# Bos taurus POLD1 – DNA polymerase delta catalytic subunit [P28339]

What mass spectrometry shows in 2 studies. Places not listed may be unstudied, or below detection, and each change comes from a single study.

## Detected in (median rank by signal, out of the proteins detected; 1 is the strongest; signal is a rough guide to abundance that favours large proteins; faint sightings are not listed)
  MDBK cells (Bos taurus with Caprine alphaherpesvirus 1); no. 1700 of 3100 (1 study)
  MDBK cells; no. 1800 of 3100 (1 study)
  myoblasts; no. 3300 of 4800 (1 study)

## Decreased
  conventional differentiation medium vs undifferentiated myoblasts in myoblast medium [primary bovine myoblast lines derived from skeletal muscle and expanded in culture]: 2.2-fold (n=2)